TXN (Thioredoxin), Homo sapiens (entries 1 to 293 of 1466)

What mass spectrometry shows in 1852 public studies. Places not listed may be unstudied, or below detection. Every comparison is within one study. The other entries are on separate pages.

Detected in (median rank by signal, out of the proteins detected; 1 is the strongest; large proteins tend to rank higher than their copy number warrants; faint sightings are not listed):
monocyte-derived mature dendritic cells (Homo sapiens with Human alphaherpesvirus 1) [no. 1 of 3900 (1 study)]
monocyte-derived mature dendritic cells [no. 1 of 3900 (1 study)]
monocyte-derived mature dendritic cells (Homo sapiens with Human alphaherpesvirus 2) [no. 1 of 3900 (1 study)]
mature monocyte-derived dendritic cells (Homo sapiens with human herpesvirus 2) [no. 1 of 3800 (1 study)]
mature monocyte-derived dendritic cells [no. 1 of 3800 (1 study)]
mature monocyte-derived dendritic cells (Homo sapiens with human herpesvirus 1) [no. 1 of 3800 (1 study)]
HEK293A cells [no. 4 of 4400 (1 study)]
A549-ACE2 cells (Homo sapiens with Severe acute respiratory syndrome-related coronavirus) [no. 10 of 5700 (1 study)]
HCC1937 cells [no. 9 of 4100 (1 study)]
HEK293 Flp-In cells [no. 18 of 8400 (1 study)]
CaOV3 cells [no. 14 of 5000 (1 study)]
MFM223 and MDA-MB-231 cells [no. 17 of 6900 (1 study)]
aortic smooth muscle cells [no. 15 of 5300 (1 study)]
cholangiocytes [no. 20 of 7500 (1 study)]
head and neck squamous cell carcinoma tumor [no. 24 of 9200 (1 study)]
liver metastasis [no. 21 of 7000 (1 study)]
esophageal epithelium [no. 15 of 2500 (1 study)]
Merkel cell carcinoma xenograft tumor (Homo sapiens with Mus musculus) [no. 32 of 11000 (1 study)]
jejunal enteroids [no. 27 of 6700 (1 study)]
colon goblet cells [no. 28 of 6800 (1 study)]
HMy2.C1R cells [no. 30 of 7700 (1 study)]
jejunal enterocytes [no. 27 of 6200 (1 study)]
jejunal mucosa [no. 28 of 6400 (1 study)]
colon cancer cells [no. 28 of 6100 (1 study)]
Flp-In 293 cells [no. 32 of 7700 (1 study)]
alveolar type 2 epithelial cells [no. 19 of 2600 (1 study)]
SeAx cells [no. 22 of 3500 (1 study)]
H1944 cells [no. 21 of 2700 (1 study)]
pericytes (Homo sapiens with Severe acute respiratory syndrome coronavirus 2) [no. 34 of 6500 (1 study)]
H1299 cells [no. 37 of 7300 (3 studies, 34 to 420)]
BLM cells [no. 39 of 7700 (1 study)]
MDA-MB-415 cells [no. 29 of 4000 (1 study)]
lymphoma cell lines [no. 44 of 9100 (1 study)]
iPSC-derived midbrain dopaminergic neurons [no. 39 of 6800 (2 studies, 34 to 44)]
A375R cells [no. 36 of 5600 (1 study)]
Huh7 xenograft tumor (Homo sapiens with Mus musculus) [no. 33 of 4400 (1 study)]
cultured adipocytes [no. 39 of 6000 (1 study)]
pancreatic cancer cell lines [no. 30 of 3500 (1 study)]
JHOC-5 cells [no. 42 of 6900 (2 studies, 41 to 43)]
skin organoid epidermis [no. 43 of 7100 (1 study)]
MDA-MB-436 cells [no. 21 of 1600 (1 study)]
SK-MEL-147 cells [no. 47 of 8000 (1 study)]
KGN cells [no. 34 of 4100 (3 studies, 17 to 160)]
mammary xenograft tumor (Homo sapiens with Mus musculus) [no. 48 of 8100 (1 study)]
HepaRG cells [no. 27 of 2200 (3 studies, 24 to 180)]
leukemic stem/progenitor cells [no. 53 of 7800 (1 study)]
SW1990 cells [no. 52 of 7000 (1 study)]
HGEK-16 gingival keratinocytes (Homo sapiens with Aggregatibacter aphrophilus) [no. 36 of 3300 (1 study)]
H460 cells [no. 44 of 4800 (2 studies, 37 to 50)]
mobilized peripheral blood CD34+ cells [no. 58 of 8300 (1 study)]
HGEK-16 gingival keratinocytes (Homo sapiens with Aggregatibacter actinomycetemcomitans) [no. 37 of 3300 (1 study)]
transplanted colon organoids [no. 44 of 4700 (1 study)]
SK-MEL-239 cells [no. 44 of 4700 (1 study)]
HFFF-TERT fibroblasts (Homo sapiens with human cytomegalovirus) [no. 49 of 5800 (1 study)]
pericytes (Homo sapiens with Human immunodeficiency virus 1 with Severe acute respiratory syndrome coronavirus 2) [no. 52 of 6500 (1 study)]
HGEK-16 gingival keratinocytes (Homo sapiens with Aggregatibacter aphrophilus with Aggregatibacter actinomycetemcomitans) [no. 38 of 3300 (1 study)]
SNU-387 cells [no. 53 of 6300 (2 studies, 49 to 57)]
colon organoids [no. 39 of 3300 (3 studies, 34 to 160)]
OPM-2 cells [no. 61 of 8100 (1 study)]
epidermis of skin equivalent [no. 41 of 3700 (1 study)]
SW1463 cells [no. 64 of 8600 (1 study)]
ES-2 cells [no. 49 of 4800 (1 study)]
SK-BR-3 cells [no. 53 of 5600 (3 studies, 6 to 180)]
iPSC-derived dopaminergic neurons [no. 67 of 8800 (1 study)]
HEK293T cells (Homo sapiens with Severe acute respiratory syndrome coronavirus 2) [no. 52 of 5200 (1 study)]
LS1034 cells [no. 65 of 7900 (1 study)]
colorectal adenoma [no. 54 of 5200 (2 studies, 53 to 54)]
OVCAR-3 cells [no. 64 of 7300 (3 studies, 63 to 1300)]
OSU-CLL cells [no. 22 of 840 (1 study)]
A549-ACE2 cells (Homo sapiens with Severe acute respiratory syndrome coronavirus 2) [no. 58 of 5700 (3 studies, 11 to 1700)]
LS174T cells [no. 53 of 4700 (2 studies, 37 to 69)]
A549-ACE2 cells [no. 60 of 5700 (3 studies, 10 to 1700)]
A1847 cells [no. 53 of 4400 (1 study)]
HGEK-16 gingival keratinocytes [no. 45 of 3100 (1 study)]
synovial fibroblasts [no. 38 of 2200 (3 studies, 14 to 56)]
circulating osteoprogenitor cells [no. 44 of 2900 (1 study)]
sweat [no. 25 of 920 (2 studies, 23 to 27)]
HPAC cells [no. 41 of 2400 (3 studies, 13 to 54)]
NCI-H1975 cells [no. 62 of 5500 (2 studies, 19 to 100)]
LP-1 cells [no. 76 of 8100 (1 study)]
LS180 cells [no. 90 of 11000 (1 study)]
NIH:OVCAR-3 cells [no. 62 of 4900 (1 study)]
EBC-1 cells [no. 64 of 5000 (2 studies, 42 to 85)]
gingival fibroblasts (Homo sapiens with Human alphaherpesvirus 1) [no. 65 of 5200 (1 study)]
BEAS-2B cells [no. 47 of 2500 (3 studies, 34 to 140)]
IGROV1 cells [no. 68 of 5200 (1 study)]
microglia [no. 81 of 7200 (1 study)]
MDA-MB-231-LM2 cells [no. 72 of 5600 (1 study)]
AGS cells [no. 70 of 5300 (3 studies, 60 to 79)]
iPSC-derived myoblasts [no. 74 of 5700 (1 study)]
HFF-1 cells (Homo sapiens with Monkeypox virus) [no. 54 of 3000 (1 study)]
epidermal keratinocytes [no. 54 of 2900 (3 studies, 26 to 810)]
MAST109 cells [no. 94 of 8700 (1 study)]
DU145 cells [no. 80 of 6200 (2 studies, 47 to 110)]
OE19 cells [no. 58 of 3200 (1 study)]
intracranial artery [no. 21 of 420 (1 study)]
NT2 cells [no. 80 of 6100 (2 studies, 51 to 110)]
telencephalic organoids [no. 80 of 5900 (1 study)]
PNT1A cells [no. 76 of 5300 (1 study)]
BxPC-3 cells [no. 56 of 2800 (4 studies, 52 to 160)]
air-liquid interface bronchial epithelial cultures (Homo sapiens with Rhinovirus C) [no. 46 of 1900 (1 study)]
vagina (microbial community with Homo sapiens) [no. 24 of 520 (1 study)]
stratum corneum [no. 45 of 1800 (2 studies, 44 to 46)]
LPS141 cells [no. 86 of 6600 (1 study)]
IMR-90 cells [no. 98 of 8500 (1 study)]
iPSC-derived cardiomyocyte differentiation culture [no. 71 of 4400 (1 study)]
SK-N-BE(2)-C cells [no. 75 of 4700 (1 study)]
KCNR cells [no. 100 of 8700 (1 study)]
neurons [no. 84 of 5800 (1 study)]
cancer-associated fibroblasts [no. 91 of 6700 (2 studies, 44 to 140)]
T cells [no. 68 of 3700 (7 studies, 39 to 1600)]
LM2 cells [no. 97 of 7400 (1 study)]
hepatocyte spheroids [no. 64 of 3200 (3 studies, 16 to 150)]
KURAMOCHI cells [no. 81 of 5100 (1 study)]
double-positive cells [no. 87 of 5800 (1 study)]
bronchial epithelial cells (Homo sapiens with Severe acute respiratory syndrome coronavirus 2) [no. 84 of 5400 (1 study)]
bronchial epithelial cells (Homo sapiens with Severe acute respiratory syndrome-related coronavirus) [no. 85 of 5400 (1 study)]
SK-MEL-2 cells [no. 94 of 6600 (1 study)]
teratoma [no. 68 of 3400 (1 study)]
H1975 cells [no. 64 of 3000 (1 study)]
GAMG cells [no. 99 of 7000 (2 studies, 75 to 120)]
adipose-derived mesenchymal stromal cells [no. 9 of 57 (1 study)]
colorectal cancer organoids [no. 81 of 4600 (4 studies, 65 to 190)]
U-937 cells [no. 84 of 4900 (7 studies, 36 to 950)]
A549 cells [no. 96 of 6200 (30 studies, middle half 40 to 180)]
vertebra [no. 92 of 5700 (1 study)]
MM.1S cells [no. 92 of 5600 (8 studies, middle half 54 to 250)]
SW48 cells [no. 71 of 3400 (1 study)]
RD cells [no. 110 of 7700 (2 studies, 18 to 200)]
PL45 cells [no. 61 of 2500 (1 study)]
A375 cells [no. 92 of 5600 (16 studies, middle half 53 to 280)]
Hs 766T cells [no. 60 of 2400 (2 studies, 40 to 81)]
HFF-1 cells [no. 86 of 4700 (4 studies, 51 to 190)]
AC16 cells [no. 100 of 6500 (2 studies, 61 to 140)]
fibroblasts (Homo sapiens with human cytomegalovirus) [no. 100 of 6600 (1 study)]
OVSAHO cells [no. 89 of 5000 (1 study)]
intrahepatic cholangiocarcinoma cell lines [no. 66 of 2700 (1 study)]
Caki-2 cells [no. 59 of 2100 (2 studies, 50 to 68)]
coronary artery smooth muscle cells [no. 78 of 3600 (2 studies, 66 to 90)]
PANC-1 and stellate cell co-culture [no. 61 of 2200 (1 study)]
testicular peritubular cells [no. 66 of 2600 (2 studies, 26 to 110)]
stem cell-derived islets [no. 91 of 4700 (1 study)]
bronchial epithelial cells [no. 81 of 3700 (3 studies, 74 to 120)]
MNT-1 cells [no. 100 of 5800 (2 studies, 44 to 160)]
endothelial colony forming cells [no. 120 of 8300 (1 study)]
trigeminal ganglion [no. 65 of 2300 (1 study)]
OVCAR-8 cells [no. 110 of 6000 (3 studies, 36 to 110)]
ML-2 cells [no. 100 of 5800 (1 study)]
HPAF-II cells [no. 71 of 2700 (3 studies, 59 to 120)]
HaCaT cells [no. 66 of 2300 (10 studies, middle half 40 to 95)]
IMR-32 cells [no. 78 of 3200 (1 study)]
UMRC-2 cells [no. 68 of 2400 (1 study)]
endometrial stromal cells [no. 50 of 1300 (1 study)]
SK-OV-3 cells [no. 89 of 3900 (5 studies, 32 to 510)]
Ewing sarcoma cells [no. 120 of 7300 (1 study)]
Caki-1 cells [no. 67 of 2200 (3 studies, 47 to 230)]
Caco-2 cells [no. 92 of 4000 (6 studies, 37 to 560)]
AMO-1 cells [no. 91 of 3900 (2 studies, 33 to 150)]
tear fluid [no. 66 of 2100 (8 studies, middle half 63 to 100)]
NCI-H660 cells [no. 140 of 9500 (1 study)]
reticulocytes [no. 50 of 1200 (1 study)]
gingiva [no. 56 of 1400 (1 study)]
cytotrophoblast progenitor cells [no. 80 of 2900 (1 study)]
skin fibroblasts [no. 96 of 4100 (8 studies, middle half 52 to 130)]
Mast97 cells [no. 140 of 8700 (1 study)]
VCaP cells [no. 120 of 6300 (2 studies, 81 to 160)]
BJ-5ta cells [no. 120 of 6400 (1 study)]
HEK293T cells [no. 110 of 5100 (48 studies, middle half 62 to 270)]
SUM159PT cells [no. 110 of 5600 (6 studies, 22 to 420)]
pericytes [no. 120 of 6500 (1 study)]
meibomian gland carcinoma cells [no. 95 of 3800 (1 study)]
NB4 cells [no. 110 of 4900 (2 studies, 78 to 140)]
skin-derived mast cells [no. 100 of 4100 (1 study)]
OCI-AML2 cells [no. 120 of 5200 (2 studies, 90 to 140)]
THP-1 cells (Homo sapiens with Mycobacterium marinum) [no. 88 of 3100 (1 study)]
A549 cells (Homo sapiens with Severe acute respiratory syndrome coronavirus 2) [no. 100 of 4100 (4 studies, 37 to 290)]
T47D cells [no. 100 of 4300 (8 studies, middle half 85 to 560)]
DAOY cells [no. 120 of 5900 (2 studies, 73 to 180)]
blastocyst [no. 120 of 5800 (1 study)]
Kasumi-1 cells [no. 110 of 4500 (3 studies, 93 to 290)]
A-498 cells [no. 120 of 5300 (2 studies, 63 to 180)]
brown adipocytes [no. 91 of 3100 (1 study)]
limbal epithelial stem cells [no. 110 of 4100 (1 study)]
pelvis [no. 120 of 5400 (1 study)]
gingival crevicular fluid (Homo sapiens with microbial community) [no. 83 of 2500 (1 study)]
bone marrow mesenchymal progenitor cells [no. 99 of 3500 (1 study)]
HBEC3-KT cells [no. 120 of 4600 (1 study)]
RPMI-8226 cells [no. 120 of 4900 (3 studies, 67 to 420)]
MRC-5 cells [no. 100 of 3500 (3 studies, 85 to 290)]
PLB-985 cells [no. 130 of 5900 (1 study)]
NCH82 cells [no. 87 of 2600 (1 study)]
BT-474 cells [no. 130 of 5800 (4 studies, 54 to 1500)]
ileum [no. 100 of 3500 (1 study)]
intestinal organoid monolayers (Homo sapiens with microbial community) [no. 140 of 6300 (1 study)]
BeWo b30 cells [no. 110 of 4000 (1 study)]
kidney organoids [no. 110 of 3800 (2 studies, 93 to 130)]
ocular surface [no. 71 of 1600 (1 study)]
arterial media [no. 46 of 670 (1 study)]
endometrial organoids [no. 58 of 1100 (1 study)]
HT-29 cells [no. 150 of 7100 (6 studies, 50 to 200)]
BT40 cells [no. 120 of 4600 (1 study)]
pancreatic ductal adenocarcinoma cells [no. 68 of 1400 (1 study)]
inner limiting membrane [no. 47 of 670 (1 study)]
organotypic epidermis [no. 150 of 6700 (1 study)]
hepatic progenitor cells [no. 110 of 3400 (1 study)]
786-O cells [no. 80 of 1900 (2 studies, 75 to 84)]
ACH-3P cells [no. 93 of 2600 (1 study)]
LX-2 cells [no. 160 of 7300 (2 studies, 63 to 250)]
tumor interstitial fluid [no. 68 of 1400 (2 studies, 34 to 100)]
enteroids [no. 150 of 6300 (1 study)]
K562 cells [no. 140 of 5900 (24 studies, middle half 80 to 440)]
KKU-100 cells [no. 21 of 130 (1 study)]
RKO cells [no. 140 of 5200 (9 studies, middle half 99 to 310)]
SD-1 cells [no. 140 of 5700 (1 study)]
QBI-293 cells [no. 160 of 7000 (1 study)]
KG-1a cells [no. 140 of 6000 (1 study)]
adipose-derived stem cells [no. 100 of 3100 (1 study)]
hTERT RPE-1 cells [no. 160 of 7100 (3 studies, 54 to 280)]
SNU-C5 cells (Homo sapiens with Escherichia coli) [no. 180 of 9100 (1 study)]
HEL cells [no. 140 of 5500 (1 study)]
neutrophils [no. 100 of 2900 (5 studies, 37 to 450)]
RPE1 cells [no. 110 of 3000 (5 studies, 84 to 320)]
Jurkat cells [no. 140 of 5000 (20 studies, middle half 100 to 260)]
dermal interstitial fluid [no. 69 of 1300 (1 study)]
SKOV3-IP1 cells [no. 150 of 6300 (1 study)]
H1792 cells [no. 100 of 2900 (1 study)]
OCI cells [no. 100 of 2900 (1 study)]
EOL-1 cells [no. 150 of 5900 (1 study)]
articular cartilage [no. 120 of 3800 (2 studies, 68 to 170)]
A431 cells [no. 150 of 6200 (4 studies, 36 to 280)]
A549 cells (Homo sapiens with Influenza A virus) [no. 160 of 7100 (4 studies, 26 to 460)]
menstrual blood-derived mesenchymal stem cells [no. 70 of 1300 (1 study)]
dermal fibroblasts [no. 140 of 5000 (9 studies, middle half 72 to 160)]
Huh-7 Lunet cells [no. 100 of 2700 (1 study)]
A549 cells (Homo sapiens with Simian adenovirus Y25 with Severe acute respiratory syndrome coronavirus 2) [no. 160 of 6400 (1 study)]
buccal epithelial cells [no. 42 of 440 (1 study)]
DLD-1 cells [no. 120 of 3800 (9 studies, middle half 82 to 170)]
tumor-associated macrophages [no. 140 of 4700 (2 studies, 110 to 160)]
foreskin fibroblasts [no. 110 of 3000 (3 studies, 24 to 700)]
OV81.2 cells [no. 170 of 7200 (1 study)]
MCF10A cells [no. 120 of 3400 (11 studies, middle half 59 to 150)]
hepatocyte-like cells [no. 120 of 3300 (1 study)]
SNU-C5 cells [no. 180 of 8000 (1 study)]
dental pulp stem cells [no. 130 of 4400 (1 study)]
maternal-fetal contact region [no. 71 of 1200 (1 study)]
NCI-H838 cells [no. 120 of 3100 (1 study)]
monocyte-derived dendritic cells [no. 95 of 2100 (1 study)]
OCI-AML5 cells [no. 160 of 5900 (1 study)]
AsPC-1 cells [no. 130 of 4000 (3 studies, 79 to 170)]
activated CD4+ T cells [no. 120 of 3400 (1 study)]
MKL-1 cells (Homo sapiens with Merkel cell polyomavirus) [no. 130 of 3900 (1 study)]
SK-N-BE(2) cells [no. 170 of 6600 (2 studies, 79 to 260)]
C3A cells [no. 120 of 3400 (1 study)]
triple-negative breast cancer cells [no. 100 of 2300 (1 study)]
SaOS-2 cells [no. 150 of 5400 (2 studies, 110 to 200)]
gastric cancer cell lines [no. 180 of 7500 (1 study)]
peripheral blood leukocytes [no. 130 of 4100 (1 study)]
HEK293 cells [no. 160 of 5500 (52 studies, middle half 75 to 300)]
pluripotent stem cells [no. 160 of 5600 (1 study)]
SNU-475 cells [no. 68 of 1000 (1 study)]
LGG275 astrocytoma cells [no. 160 of 5300 (1 study)]
keratinocytes [no. 140 of 4100 (6 studies, 28 to 330)]
saliva [no. 49 of 520 (17 studies, middle half 36 to 56)]
CuFi-5 cells [no. 130 of 3700 (1 study)]
hESC-derived organoids [no. 180 of 7200 (1 study)]
seminal plasma [no. 60 of 780 (1 study)]
HepG2 cells [no. 160 of 5700 (22 studies, middle half 74 to 240)]
PC-3 and PC-3M cells [no. 110 of 2600 (1 study)]
colorectal tumor [no. 140 of 4000 (5 studies, 44 to 450)]
THP-1 macrophages [no. 120 of 3200 (11 studies, middle half 53 to 150)]
MCF7 and T47D cells [no. 190 of 7400 (1 study)]
honeycomb cyst airway [no. 130 of 3500 (1 study)]
myoblasts (Homo sapiens with Zika virus) [no. 130 of 3300 (1 study)]
H4 neuroglioma cells [no. 130 of 3500 (1 study)]
MIA PaCa-2 cells [no. 160 of 5000 (12 studies, middle half 89 to 460)]
differentiated neurons [no. 130 of 3200 (1 study)]
nasal secretions [no. 84 of 1400 (1 study)]
RCC4 cells [no. 180 of 6300 (1 study)]
A431/CCKBR cells [no. 140 of 3500 (1 study)]
143B cells [no. 150 of 4500 (1 study)]
duodenum [no. 83 of 1300 (2 studies, 39 to 130)]
skin dermal-epidermal junction [no. 69 of 920 (1 study)]
PSN1 cells [no. 220 of 8900 (1 study)]
LNCaP cells [no. 160 of 5000 (8 studies, middle half 130 to 240)]
Hs68 cells [no. 79 of 1200 (1 study)]
MEG-01 cells [no. 200 of 7300 (2 studies, 140 to 260)]
endometrium [no. 150 of 4000 (1 study)]
uterine fluid [no. 120 of 2400 (1 study)]
H1688 cells [no. 110 of 2200 (1 study)]
U-87 MG cells [no. 170 of 5200 (4 studies, 110 to 470)]
amnion [no. 110 of 2100 (1 study)]
Capan-2 cells [no. 120 of 2400 (3 studies, 98 to 250)]
low-grade serous ovarian cancer cells [no. 140 of 3400 (1 study)]